TG 18:1_18:1_18:1;O

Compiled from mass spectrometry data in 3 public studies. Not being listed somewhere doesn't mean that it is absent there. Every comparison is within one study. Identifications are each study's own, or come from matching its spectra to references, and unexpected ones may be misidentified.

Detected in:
* whole body (Haemonchus contortus) | 1 study
* intestinal lumen (Homo sapiens) | 1 study
* stool (Homo sapiens) | 1 study
* liver (Mus musculus) | 1 study
* liver tumor (Mus musculus) | 1 study